## Saccharomyces cerevisiae Large ribosomal subunit protein mL50 (MRPL13)

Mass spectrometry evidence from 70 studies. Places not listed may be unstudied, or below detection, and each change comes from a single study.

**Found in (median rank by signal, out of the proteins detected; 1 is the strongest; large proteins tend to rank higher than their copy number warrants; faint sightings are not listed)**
- colonies; #790 of 2500 (1 study)
- cultured cells; #1500 of 3500 (54 studies, middle half 1000 to 1900)
- meiotic cells; #1400 of 2600 (1 study)

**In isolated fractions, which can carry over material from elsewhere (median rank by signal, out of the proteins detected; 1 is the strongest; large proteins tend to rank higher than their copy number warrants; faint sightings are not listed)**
- cultured cells, mitochondria; #270 of 2600 (7 studies, 100 to 750)
- cultured cells, nucleus; #380 of 3300 (1 study)
- cultured cells, vacuoles; #390 of 2100 (1 study)
- cultured cells, 3,000 g pellet; #580 of 3900 (1 study)
- cultured cells, 1,000 g pellet; #650 of 3900 (1 study)
- cultured cells, insoluble fraction; #840 of 2800 (1 study)

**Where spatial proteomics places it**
- mitochondrion; yeast cells

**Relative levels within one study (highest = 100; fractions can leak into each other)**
- fractions of cultured cells: crude membranes 100, whole 58, ER membranes, Rtn1 immunoisolation 33, carbonate-washed membranes 23
- fractions of cultured cells: 3,000 g pellet 100, 1,000 g pellet 71, 6,000 g pellet 24

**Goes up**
- Saccharomyces cerevisiae cells | ethanol vs glucose as carbon source, wild type | 1.6x (n=4)

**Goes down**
- wild-type Saccharomyces cerevisiae cells grown in SCD medium | tunicamycin (4 h) vs untreated | 1.7x (n=4)
- wild-type Saccharomyces cerevisiae cells grown in SCD medium | tunicamycin (4 h) vs untreated, in rpn4 deletion cells | 1.5x (n=4)
- soluble fraction of Saccharomyces cerevisiae cultures | 37 °C for 30 min then recovery at 25 °C vs 25 °C | 2.7x (n=3)
- Saccharomyces cerevisiae cells | 42 °C for 60 min vs 25 °C, wild type | 2x (n=3)
- Saccharomyces cerevisiae cells | 42 °C for 60 min vs 25 °C, Hsf1-depleted Msn2/4-deleted cells | 2.1x (n=3)
- Saccharomyces cerevisiae anchor-away strain cells | 42 °C for 30 min vs 25 °C, Hsf1-depleted Msn2/4-deleted cells | 1.5x (n=3)
- diploid SK1 budding yeast cells | 10 h vs 0 h in sporulation medium | 1.5x (n=3)

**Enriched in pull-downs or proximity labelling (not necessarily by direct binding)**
- anti-HA pull-downs from Saccharomyces cerevisiae cell lysates | HA-PUB1 WT pull-down vs background control pull-down | 53x (n=5)
- anti-HA pull-downs from Saccharomyces cerevisiae cell lysates | HA-PUB1 mutant N pull-down vs background control pull-down | 15x (n=5)
- anti-FLAG pull-downs from Saccharomyces cerevisiae cells | FLAG-tagged Jlp2 pull-down vs HA-tagged Jlp2 control | 9.5x (n=4)
- streptavidin pull-downs of desthiobiotin-labeled proteins from Saccharomyces cerevisiae cells | DestniID-Odc1 proximity labeling vs empty-vector control | 2.3x (n=3)
- Protein A affinity purifications from Saccharomyces cerevisiae mitochondria | Mic60-PA pull-down vs untagged wild-type control | 3.8x (n=4)